**Drosophila melanogaster Mhc Myosin heavy chain, muscle [P05661]**

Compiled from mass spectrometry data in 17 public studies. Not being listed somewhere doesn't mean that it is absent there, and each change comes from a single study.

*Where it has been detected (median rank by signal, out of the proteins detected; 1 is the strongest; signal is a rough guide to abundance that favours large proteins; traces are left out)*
- flight muscle  rank 1 of 2200 (1 study)
- whole body  rank 2 of 2500 (4 studies, 1 to 2)
- midgut  rank 4 of 1400 (3 studies, 2 to 33)
- head  rank 11 of 4600 (4 studies, 1 to 150)
- prepupa  rank 19 of 6900 (1 study)
- testis  rank 19 of 5700 (1 study)
- larva  rank 26 of 5100 (2 studies, 12 to 41)
- female reproductive tract  rank 32 of 1700 (1 study)
- trachea  rank 56 of 700 (1 study)
- male accessory gland  rank 390 of 1500 (1 study)

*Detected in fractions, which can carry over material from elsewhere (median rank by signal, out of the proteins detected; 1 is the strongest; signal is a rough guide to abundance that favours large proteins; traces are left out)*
- embryo, nuclear matrix  rank 130 of 1300 (1 study)

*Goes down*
- salm knockdown vs wild type, in indirect flight muscles of adult Drosophila melanogaster: 1.9× (n=2)
- Lsp2 knockdown vs control, in Drosophila melanogaster prepupae: 1.6× (n=6)